**Mus musculus Elovl6 (Very long chain fatty acid elongase 6)**

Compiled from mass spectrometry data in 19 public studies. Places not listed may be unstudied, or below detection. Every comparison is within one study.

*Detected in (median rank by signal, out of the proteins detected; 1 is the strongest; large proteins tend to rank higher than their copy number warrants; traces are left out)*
- brown adipose tissue	#1100 of 4600 (5 studies, 700 to 3700)
- spinal cord stem cell cultures	#2300 of 7700 (1 study)
- primary neurons	#3300 of 9200 (1 study)
- liver	#3600 of 7200 (5 studies, 1300 to 5400)
- IMG microglial cells	#5600 of 8300 (1 study)

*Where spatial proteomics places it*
- endoplasmic reticulum and golgi apparatus	E14TG2a cells

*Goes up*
- mouse embryonic fibroblasts and early iPSC colonies during reprogramming with Yamanaka factors; day 3 vs day 0 of reprogramming, CYLD-deficient: 1.9-fold (n=3)
- liver of mice; Coasy ASO vs control ASO, both on CDAHFD: 2.4-fold (n=6)
- subcutaneous white adipose tissue of male C57BL/6J mice; cold (5 °C) vs thermoneutral (30 °C), 3 weeks: 3.3-fold (n=5)

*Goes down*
- brown adipose tissue of mice; Emc3 knockout vs floxed control: 5.9-fold (n=3)
- immortalized adult-derived mouse microglial (IMG) cells; LPS (24 h) vs untreated, in wild type cells: 1.5-fold (n=3)
- liver of mice; CDAHFD vs regular chow: 1.7-fold (n=6)
- liver of adult male CD2F1 mice; C26 tumour-bearing cachexia vs PBS control, both vehicle-treated: 2-fold (n=4)
- sciatic nerve of 4-week-old male mice; spared nerve injury vs sham surgery, 14 days after: 1.8-fold (n=6)
- back skin of adult mice; imiquimod with vehicle gel vs vehicle gel only: 3.9-fold (n=6)